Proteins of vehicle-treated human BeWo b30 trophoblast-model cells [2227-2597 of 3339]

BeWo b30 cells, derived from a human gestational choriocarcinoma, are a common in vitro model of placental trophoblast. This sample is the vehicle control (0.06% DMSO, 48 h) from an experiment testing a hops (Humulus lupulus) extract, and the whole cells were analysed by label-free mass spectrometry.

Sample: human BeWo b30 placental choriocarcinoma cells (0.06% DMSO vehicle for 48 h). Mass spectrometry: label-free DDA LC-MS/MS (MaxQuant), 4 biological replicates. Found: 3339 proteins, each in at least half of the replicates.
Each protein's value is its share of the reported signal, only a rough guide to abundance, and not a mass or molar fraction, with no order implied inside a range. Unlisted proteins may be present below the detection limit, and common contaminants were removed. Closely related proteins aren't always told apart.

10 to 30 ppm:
Symbol	Name
ACADM	Medium-chain specific acyl-CoA dehydrogenase, mitochondrial
ACAT2	Acetyl-CoA acetyltransferase, cytosolic
ACBD5	Acyl-CoA-binding domain-containing protein 5
ACTA1	Actin, alpha skeletal muscle
ADAM17	Disintegrin and metalloproteinase domain-containing protein 17
AFG3L2	Mitochondrial inner membrane m-AAA protease component AFG3L2
AIDA	Axin interactor, dorsalization-associated protein
AKAP1	A-kinase anchor protein 1, mitochondrial
AKAP5	A-kinase anchor protein 5
ALDH6A1	Methylmalonate-semialdehyde/malonate-semialdehyde dehydrogenase [acylating], mitochondrial
ALPG	Alkaline phosphatase, germ cell type
AMD1	S-adenosylmethionine decarboxylase proenzyme
ARF6	ADP-ribosylation factor 6
ARHGAP18	Rho GTPase-activating protein 18
ARHGEF7	Rho guanine nucleotide exchange factor 7
ARSB	Arylsulfatase B
ASAH1	Acid ceramidase
ATF6	Cyclic AMP-dependent transcription factor ATF-6 alpha
ATG4B	Cysteine protease ATG4B
ATP2A2	Sarcoplasmic/endoplasmic reticulum calcium ATPase 2
ATP6AP1	V-type proton ATPase subunit S1
ATP6V1C2	V-type proton ATPase subunit C 2
ATPAF1	ATP synthase mitochondrial F1 complex assembly factor 1
ATRX	Transcriptional regulator ATRX
ATXN3	Ataxin-3
BAG1	BAG family molecular chaperone regulator 1
BAG5	BAG family molecular chaperone regulator 5
BLOC1S2	Biogenesis of lysosome-related organelles complex 1 subunit 2
BORCS7	BLOC-1-related complex subunit 7
BSDC1	BSD domain-containing protein 1
BZW1	eIF5-mimic protein 2
C5orf24	UPF0461 protein C5orf24
C6orf120	UPF0669 protein C6orf120
CAB39	Calcium-binding protein 39
CASKIN2	Caskin-2
CASP3	Caspase-3
CASP6	Caspase-6
CCDC50	Coiled-coil domain-containing protein 50
CCNT1	Cyclin-T1
CD47	Leukocyte surface antigen CD47
CDCA5	Sororin
CDK5RAP2	CDK5 regulatory subunit-associated protein 2
CDKN2AIP	CDKN2A-interacting protein
CEP131	Centrosomal protein of 131 kDa
CEP170B	Centrosomal protein of 170 kDa protein B
CEP290	Centrosomal protein of 290 kDa
CHAF1A	Chromatin assembly factor 1 subunit A
CHMP1B	Charged multivesicular body protein 1b
CIAO1	Probable cytosolic iron-sulfur protein assembly protein CIAO1
CLUH	Clustered mitochondria protein homolog
COA3	Cytochrome c oxidase assembly factor 3 homolog, mitochondrial
COMMD9	COMM domain-containing protein 9
COPRS	Coordinator of PRMT5 and differentiation stimulator
COPS7A	COP9 signalosome complex subunit 7a
CREM	cAMP-responsive element modulator
CROCC2	Ciliary rootlet coiled-coil protein 2
CRTC1	CREB-regulated transcription coactivator 1
CRTC2	CREB-regulated transcription coactivator 2
CTDSPL2	CTD small phosphatase-like protein 2
CYB5R2	NADH-cytochrome b5 reductase 2
CYC1	Cytochrome c1, heme protein, mitochondrial
CYRIB	CYFIP-related Rac1 interactor B
DCTD	Deoxycytidylate deaminase
DCTN3	Dynactin subunit 3
DDX23	Probable ATP-dependent RNA helicase DDX23
DDX6	Probable ATP-dependent RNA helicase DDX6
DHX15	ATP-dependent RNA helicase DHX15
DLG5	Disks large homolog 5
DLX3	Homeobox protein DLX-3
DNAJC17	DnaJ homolog subfamily C member 17
DNTTIP1	Deoxynucleotidyltransferase terminal-interacting protein 1
DPP3	Dipeptidyl peptidase 3
DTD1	D-aminoacyl-tRNA deacylase 1
DYNC2H1	Cytoplasmic dynein 2 heavy chain 1
EAPP	E2F-associated phosphoprotein
EIF2S3B	Eukaryotic translation initiation factor 2 subunit 3B
EIF3E	Eukaryotic translation initiation factor 3 subunit E
ELF1	ETS-related transcription factor Elf-1
EMC8	ER membrane protein complex subunit 8
EPB41	Protein 4.1
EXO1	Exonuclease 1
EXOSC8	Exosome complex component RRP43
F3	Tissue factor
FABP7	Fatty acid-binding protein, brain
FAM107B	Protein FAM107B
FAM120A	Constitutive coactivator of PPAR-gamma-like protein 1
FBL	rRNA 2'-O-methyltransferase fibrillarin
FBXO30	F-box only protein 30
FEZ2	Fasciculation and elongation protein zeta-2
FNBP1	Formin-binding protein 1
FRG1	Protein FRG1
FSAF1	40S small subunit processome assembly factor 1
GAB1	GRB2-associated-binding protein 1
GAB2	GRB2-associated-binding protein 2
GALK1	Galactokinase
GALM	Galactose mutarotase
GEMIN6	Gem-associated protein 6
GFPT1	Glutamine--fructose-6-phosphate aminotransferase [isomerizing] 1
GGA1	ADP-ribosylation factor-binding protein GGA1
GNL3	Guanine nucleotide-binding protein-like 3
GPALPP1	GPALPP motifs-containing protein 1
GPATCH11	G patch domain-containing protein 11
GSN	
GSPT1	Eukaryotic peptide chain release factor GTP-binding subunit ERF3A
GTF2B	Transcription initiation factor IIB
GTF2E2	Transcription initiation factor IIE subunit beta
GUK1	Guanylate kinase
GYG1	Glycogenin-1
H2AC20	Histone H2A type 2-C
HABP4	Intracellular hyaluronan-binding protein 4
HADHA	Trifunctional enzyme subunit alpha, mitochondrial
HAUS1	HAUS augmin-like complex subunit 1
HBS1L	HBS1-like protein
HEXA	Beta-hexosaminidase subunit alpha
HIRIP3	HIRA-interacting protein 3
HMGN5	High mobility group nucleosome-binding domain-containing protein 5
HOOK2	Protein Hook homolog 2
HP1BP3	Heterochromatin protein 1-binding protein 3
IRF2BP2	Interferon regulatory factor 2-binding protein 2
IRF3	Interferon regulatory factor 3
IVNS1ABP	Influenza virus NS1A-binding protein
KIDINS220	Kinase D-interacting substrate of 220 kDa
KIF22	Kinesin-like protein KIF22
KLC2	Kinesin light chain 2
KLC4	Kinesin light chain 4
KLRG2	Killer cell lectin-like receptor subfamily G member 2
KMT2D	Histone-lysine N-methyltransferase 2D
KRR1	KRR1 small subunit processome component homolog
LAMA1	Laminin subunit alpha-1
LZTFL1	Leucine zipper transcription factor-like protein 1
MACROD1	ADP-ribose glycohydrolase MACROD1
MAFF	Transcription factor MafF
MAML1	Mastermind-like protein 1
MAPK14	Mitogen-activated protein kinase 14
MAX	Protein max
MBNL3	Muscleblind-like protein 3
MCM5	DNA replication licensing factor MCM5
MCTS1	Malignant T-cell-amplified sequence 1
MED21	Mediator of RNA polymerase II transcription subunit 21
MED22	Mediator of RNA polymerase II transcription subunit 22
MED30	Mediator of RNA polymerase II transcription subunit 30
MINPP1	Multiple inositol polyphosphate phosphatase 1
MIS12	Protein MIS12 homolog
MIS18A	Protein Mis18-alpha
MRM3	rRNA methyltransferase 3, mitochondrial
MRPL28	Large ribosomal subunit protein bL28m
MRPL34	Large ribosomal subunit protein bL34m
MRPL39	Large ribosomal subunit protein mL39
MRPS14	Small ribosomal subunit protein uS14m
MRPS18C	Small ribosomal subunit protein bS18m
MRPS25	Small ribosomal subunit protein mS25
MTHFD1L	Monofunctional C1-tetrahydrofolate synthase, mitochondrial
NAA38	N-alpha-acetyltransferase 38, NatC auxiliary subunit
NACC1	Nucleus accumbens-associated protein 1
NBPF8	NBPF family member NBPF8
NCOR1	Nuclear receptor corepressor 1
NDRG3	Protein NDRG3
NDUFB11	NADH dehydrogenase [ubiquinone] 1 beta subcomplex subunit 11, mitochondrial
NDUFB8	NADH dehydrogenase [ubiquinone] 1 beta subcomplex subunit 8, mitochondrial
NDUFV1	NADH dehydrogenase [ubiquinone] flavoprotein 1, mitochondrial
NFATC2	Nuclear factor of activated T-cells, cytoplasmic 2
NFYA	Nuclear transcription factor Y subunit alpha
NID1	Nidogen-1
NIPSNAP2	Protein NipSnap homolog 2
NKRF	NF-kappa-B-repressing factor
NOB1	RNA-binding protein NOB1
NR2C1	Nuclear receptor subfamily 2 group C member 1
NRDC	Nardilysin
NRF1	Nuclear respiratory factor 1
NSMCE1	Non-structural maintenance of chromosomes element 1 homolog
NT5C	5'(3')-deoxyribonucleotidase, cytosolic type
NUDT15	Nucleotide triphosphate diphosphatase NUDT15
NUMB	Protein numb homolog
NUP205	Nuclear pore complex protein Nup205
NUP37	Nucleoporin Nup37
OTUD6B	Deubiquitinase OTUD6B
P3H3	Prolyl 3-hydroxylase 3
PALM2AKAP2	PALM2-AKAP2 fusion protein
PARD3	Partitioning defective 3 homolog
PBRM1	Protein polybromo-1
PDE4DIP	Myomegalin
PDS5A	Sister chromatid cohesion protein PDS5 homolog A
PDZD11	PDZ domain-containing protein 11
PFN2	Profilin-2
PGAM2	Phosphoglycerate mutase 2
PIR	Pirin
PLD3	5'-3' exonuclease PLD3
PLEKHG3	Pleckstrin homology domain-containing family G member 3
PLXNB2	Plexin-B2
POLE3	DNA polymerase epsilon subunit 3
POLR2I	DNA-directed RNA polymerase II subunit RPB9
PPFIA1	Liprin-alpha-1
PPP1R8	Nuclear inhibitor of protein phosphatase 1
PPP2CA	Serine/threonine-protein phosphatase 2A catalytic subunit alpha isoform
PPP2R5D	Serine/threonine-protein phosphatase 2A 56 kDa regulatory subunit delta isoform
PPP3CA	Protein phosphatase 3 catalytic subunit alpha
PREP	Prolyl endopeptidase
PRKRIP1	PRKR-interacting protein 1
PRPF18	Pre-mRNA-splicing factor 18
PRPF19	Pre-mRNA-processing factor 19
PRPF31	U4/U6 small nuclear ribonucleoprotein Prp31
PSMB5	Proteasome subunit beta type-5
PUM2	Pumilio homolog 2
PUS7	Pseudouridylate synthase 7 homolog
PYGO2	Pygopus homolog 2
RAB21	Ras-related protein Rab-21
RAB3GAP1	Rab3 GTPase-activating protein catalytic subunit
RAPH1	Ras-associated and pleckstrin homology domains-containing protein 1
RBIS	Ribosomal biogenesis factor
RBM7	RNA-binding protein 7
REPS1	RalBP1-associated Eps domain-containing protein 1
RFK	Riboflavin kinase
RHOB	Rho-related GTP-binding protein RhoB
RIDA	2-iminobutanoate/2-iminopropanoate deaminase
RMND5A	E3 ubiquitin-protein transferase RMND5A
RNF126	E3 ubiquitin-protein ligase RNF126
RPL18	Large ribosomal subunit protein eL18
RPL19	Large ribosomal subunit protein eL19
RPL26	Large ribosomal subunit protein uL24
RPL36	Large ribosomal subunit protein eL36
RPN2	Dolichyl-diphosphooligosaccharide--protein glycosyltransferase subunit 2
RPS15A	Small ribosomal subunit protein uS8
RPS16	Small ribosomal subunit protein uS9
RPS27	Small ribosomal subunit protein eS27
RPS9	Small ribosomal subunit protein uS4
RRP8	Ribosomal RNA-processing protein 8
RSF1	Remodeling and spacing factor 1
RSRC1	Serine/Arginine-related protein 53
SALL4	Sal-like protein 4
SART3	Spliceosome associated factor 3, U4/U6 recycling protein
SCAF1	Splicing factor, arginine/serine-rich 19
SCAMP2	Secretory carrier-associated membrane protein 2
SCAMP3	Secretory carrier-associated membrane protein 3
SCFD1	Sec1 family domain-containing protein 1
SCYL2	SCY1-like protein 2
SDC4	Syndecan-4
SDF2	Stromal cell-derived factor 2
SEC24C	Protein transport protein Sec24C
SERF2	Small EDRK-rich factor 2
SERPINB1	Leukocyte elastase inhibitor
SLC9A1	Sodium/hydrogen exchanger 1
SMARCA4	SWI/SNF-related matrix-associated actin-dependent regulator of chromatin subfamily A member 4
SMARCA5	SWI/SNF-related matrix-associated actin-dependent regulator of chromatin subfamily A member 5
SMARCAD1	SWI/SNF-related matrix-associated actin-dependent regulator of chromatin subfamily A containing DEAD/H box 1
SNAPIN	SNARE-associated protein Snapin
SNF8	Vacuolar-sorting protein SNF8
SNRNP27	U4/U6.U5 small nuclear ribonucleoprotein 27 kDa protein
SNRPN	Small nuclear ribonucleoprotein-associated protein N
SOAT1	Sterol O-acyltransferase 1
SPARC	SPARC
SPDL1	Protein Spindly
SPR	Sepiapterin reductase
SPTY2D1	Protein SPT2 homolog
SRP68	Signal recognition particle subunit SRP68
SRPK1	SRSF protein kinase 1
SRPRB	Signal recognition particle receptor subunit beta
STUB1	E3 ubiquitin-protein ligase CHIP
STX3	Syntaxin-3
SURF6	Surfeit locus protein 6
TAB2	TGF-beta-activated kinase 1 and MAP3K7-binding protein 2
TATDN1	Deoxyribonuclease TATDN1
TBL1XR1	F-box-like/WD repeat-containing protein TBL1XR1
TFAP2C	Transcription factor AP-2 gamma
TIA1	Cytotoxic granule associated RNA binding protein TIA1
TMED1	Transmembrane emp24 domain-containing protein 1
TMX3	Protein disulfide-isomerase TMX3
TOLLIP	Toll-interacting protein
TOMM22	Mitochondrial import receptor subunit TOM22 homolog
TPP2	Tripeptidyl-peptidase 2
TPRN	Taperin
TRIM24	Transcription intermediary factor 1-alpha
TRIO	Triple functional domain protein
TRNT1	CCA tRNA nucleotidyltransferase 1, mitochondrial
TSG101	Tumor susceptibility gene 101 protein
TSNAX	Translin-associated protein X
TTC4	Tetratricopeptide repeat protein 4
TUBGCP3	Gamma-tubulin complex component 3
TXNL4A	Thioredoxin-like protein 4A
UBA5	Ubiquitin-like modifier-activating enzyme 5
UBAC1	Ubiquitin-associated domain-containing protein 1
UBE2D2	Ubiquitin-conjugating enzyme E2 D2
UBE2Z	Ubiquitin-conjugating enzyme E2 Z
UBL5	Ubiquitin-like protein 5
UIMC1	BRCA1-A complex subunit RAP80
UMPS	Uridine 5'-monophosphate synthase
UNC119B	Protein unc-119 homolog B
USF2	Upstream stimulatory factor 2
USP36	Ubiquitin carboxyl-terminal hydrolase 36
UTP3	Something about silencing protein 10
VLDLR	Very low-density lipoprotein receptor
VPS13C	Intermembrane lipid transfer protein VPS13C
VPS28	Vacuolar protein sorting-associated protein 28 homolog
VPS35	Vacuolar protein sorting-associated protein 35
WAPL	Wings apart-like protein homolog
WASHC3	WASH complex subunit 3
WIPF1	WAS/WASL-interacting protein family member 1
WNK1	Serine/threonine-protein kinase WNK1
XPO1	Exportin-1
ZBTB7B	Zinc finger and BTB domain-containing protein 7B
ZC3H13	Zinc finger CCCH domain-containing protein 13
ZCCHC9	Zinc finger CCHC domain-containing protein 9
ZFAND1	AN1-type zinc finger protein 1
ZGRF1	5'-3' DNA helicase ZGRF1
ZMYM3	Zinc finger MYM-type protein 3
ZNF318	Zinc finger protein 318
ZNF512B	Zinc finger protein 512B

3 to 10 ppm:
Gene name	Protein
ADNP	Activity-dependent neuroprotector homeobox protein
AGRN	Agrin
APOE	Apolipoprotein E
APPL1	DCC-interacting protein 13-alpha
BAD	Bcl2-associated agonist of cell death
BCL10	B-cell lymphoma/leukemia 10
BOLA3	BolA-like protein 3
BRMS1L	Breast cancer metastasis-suppressor 1-like protein
CAMSAP1	Calmodulin-regulated spectrin-associated protein 1
CLASP2	CLIP-associating protein 2
CLDN6	Claudin-6
CMIP	C-Maf-inducing protein
COA4	Cytochrome c oxidase assembly factor 4 homolog, mitochondrial
DIP2B	Disco-interacting protein 2 homolog B
DMAC2L	ATP synthase subunit s, mitochondrial
EAF1	ELL-associated factor 1
EPS8	Epidermal growth factor receptor kinase substrate 8
EXOSC10	Exosome complex component 10
EXOSC7	Exosome complex component RRP42
FYB1	FYN-binding protein 1
GALT	Galactose-1-phosphate uridylyltransferase
GLG1	Golgi apparatus protein 1
GLYR1	Cytokine-like nuclear factor N-PAC
GPX4	Phospholipid hydroperoxide glutathione peroxidase GPX4
HSP90AA4P	Putative heat shock protein HSP 90-alpha A4
IFT27	Intraflagellar transport protein 27 homolog
MAPK8IP3	C-Jun-amino-terminal kinase-interacting protein 3
MED26	Mediator of RNA polymerase II transcription subunit 26
MFF	Mitochondrial fission factor
MIER1	Mesoderm induction early response protein 1
MRPL14	Large ribosomal subunit protein uL14m
MTX2	Metaxin-2
MZT1	Mitotic-spindle organizing protein 1
NAV1	Neuron navigator 1
NDUFAF3	NADH dehydrogenase [ubiquinone] 1 alpha subcomplex assembly factor 3
NDUFB7	NADH dehydrogenase [ubiquinone] 1 beta subcomplex subunit 7
NSDHL	Sterol-4-alpha-carboxylate 3-dehydrogenase, decarboxylating
NSMCE4A	Non-structural maintenance of chromosomes element 4 homolog A
PAIP2	Polyadenylate-binding protein-interacting protein 2
PFKP	ATP-dependent 6-phosphofructokinase, platelet type
PLCH1	1-phosphatidylinositol 4,5-bisphosphate phosphodiesterase eta-1
PLOD2	Procollagen-lysine,2-oxoglutarate 5-dioxygenase 2
PPFIBP2	Liprin-beta-2
PPP4R3A	Serine/threonine-protein phosphatase 4 regulatory subunit 3A
PTER	N-acetyltaurine hydrolase
RAD21	Double-strand-break repair protein rad21 homolog
RBM22	Pre-mRNA-splicing factor RBM22
RPL27	Large ribosomal subunit protein eL27
RPL35	Large ribosomal subunit protein uL29
SGO2	Shugoshin 2
SH2D4A	SH2 domain-containing protein 4A
SHROOM2	Protein Shroom2
SLK	STE20-like serine/threonine-protein kinase
SPOUT1	28S rRNA (uridine-N(3))-methyltransferase
SYNRG	Synergin gamma
TAB1	TGF-beta-activated kinase 1 and MAP3K7-binding protein 1
TADA3	Transcriptional adapter 3
TAF6	Transcription initiation factor TFIID subunit 6
TRADD	Tumor necrosis factor receptor type 1-associated DEATH domain protein
TRAF3IP3	TRAF3-interacting JNK-activating modulator
TRIM71	E3 ubiquitin-protein ligase TRIM71
UBE2A	Ubiquitin-conjugating enzyme E2 A
WRAP53	Telomerase Cajal body protein 1
ZGPAT	Zinc finger CCCH-type with G patch domain-containing protein
ZNF281	Zinc finger protein 281